# Arabidopsis thaliana GSTL2 Glutathione S-transferase L2, chloroplastic [Q9M2W2]

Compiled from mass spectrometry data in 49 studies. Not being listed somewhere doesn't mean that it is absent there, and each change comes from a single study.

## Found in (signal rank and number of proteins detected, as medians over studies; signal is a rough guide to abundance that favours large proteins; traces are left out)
leaf	no. 680 of 2600 (14 studies, middle half 560 to 1200)
rosette	no. 1000 of 4600 (2 studies, 860 to 1200)
seedling (Arabidopsis thaliana with Actinacidiphila cocklensis)	no. 760 of 2400 (1 study)
seedling (Arabidopsis thaliana with Actinacidiphila bryophytorum)	no. 840 of 2400 (1 study)
seedling	no. 1100 of 4300 (15 studies, middle half 920 to 1500)
shoot	no. 1200 of 4400 (5 studies, 380 to 2600)
leaf epidermis (Arabidopsis thaliana with Fusarium graminearum)	no. 1400 of 3600 (1 study)
whole plant	no. 1700 of 4800 (4 studies, 550 to 2100)
leaf epidermis	no. 1700 of 3700 (1 study)
cell suspension culture	no. 2000 of 4800 (1 study)
root	no. 3100 of 7600 (3 studies, 620 to 4100)
cultured cells	no. 2200 of 3500 (3 studies, 1700 to 2700)
seed	no. 5200 of 7800 (1 study)

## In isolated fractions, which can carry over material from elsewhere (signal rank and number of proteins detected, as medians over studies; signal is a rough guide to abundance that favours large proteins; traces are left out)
cell suspension culture, soluble fraction	no. 1800 of 6000 (1 study)

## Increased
24 h white light vs 0 h (etiolated) [whole seedlings of Arabidopsis thaliana Col-0 grown 3 days in the dark]: 2.1-fold (n=3)
48 h white light vs 0 h (etiolated) [whole seedlings of Arabidopsis thaliana Col-0 grown 3 days in the dark]: 3.5-fold (n=3)
72 h white light vs 0 h (etiolated) [whole seedlings of Arabidopsis thaliana Col-0 grown 3 days in the dark]: 5.3-fold (n=3)
96 h white light vs 0 h (etiolated) [whole seedlings of Arabidopsis thaliana Col-0 grown 3 days in the dark]: 4.3-fold (n=3)

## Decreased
phosphate vs phosphate-starved [Arabidopsis thaliana suspension cell cultures]: 1.9-fold (n=4)
iron deficiency vs control [rosette leaves of hydroponically grown Arabidopsis thaliana Col-0 plants]: 1.6-fold (n=4)
simultaneous copper and iron deficiency vs control [rosette leaves of hydroponically grown Arabidopsis thaliana Col-0 plants]: 1.5-fold (n=4)
cold acclimation vs non-acclimated [apoplastic cell wall-associated proteins extracted with CaCl2 from rosettes of Arabidopsis thaliana accession Col-0]: 2.5-fold (n=4)
gun1-101 clpc1 double mutant (20 days) vs wild type (11 days) [seedlings of Arabidopsis thaliana Col-0]: 2.5-fold (n=3)
150 mM NaCl for 2 days vs untreated, in Col-0 [seedlings of Arabidopsis thaliana Col-0]: 1.8-fold (n=3)
rof1 rof2 double mutant vs wild type, both at 22 °C [rof1 rof2 double mutant Arabidopsis thaliana seedlings vs wild-type Arabidopsis thaliana seedlings]: 2.1-fold (n=3)
lincomycin vs untreated, in Col-0 [6-day-old Arabidopsis thaliana Col-0 seedlings]: quantified only in Col-0 control (n=3)
var1-1 mutant vs wild type, under cold stress at 12 °C [whole Arabidopsis thaliana plants]: 1.6-fold (n=3)
nitrogen starvation vs control with nitrogen [Arabidopsis thaliana Col-0 plants]: 1.9-fold (n=4)
nitrogen starvation vs control with nitrogen, in atg5 knockout [Arabidopsis thaliana plants]: 4.6-fold (n=4)
nitrogen starvation vs control with nitrogen, in atg7 knockout [Arabidopsis thaliana plants]: 2.1-fold (n=4)
carbon starvation vs control with carbon, in atg8 nine-gene mutant [Arabidopsis thaliana plants]: 2.5-fold (n=4)
nitrogen starvation vs control with nitrogen, in atg8 nine-gene mutant [Arabidopsis thaliana plants]: 4.2-fold (n=4)